SLC39A8 (Solute carrier family 39 member 8) in Bos taurus [E1BQ28]

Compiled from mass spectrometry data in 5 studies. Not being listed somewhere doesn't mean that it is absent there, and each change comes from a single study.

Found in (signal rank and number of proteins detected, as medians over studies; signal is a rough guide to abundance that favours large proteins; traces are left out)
milk (Bos mutus with Bos taurus): rank 180 of 410 (1 study)
milk: rank 220 of 410 (1 study)
cumulus cells: rank 720 of 2100 (1 study)
Brie cheese (microbial community with Bos taurus): rank 810 of 1400 (1 study)

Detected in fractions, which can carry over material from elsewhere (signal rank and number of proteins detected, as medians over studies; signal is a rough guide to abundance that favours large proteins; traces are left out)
milk, extracellular vesicles: rank 48 of 500 (2 studies, 24 to 73)
infant formula, extracellular vesicles: rank 100 of 480 (1 study)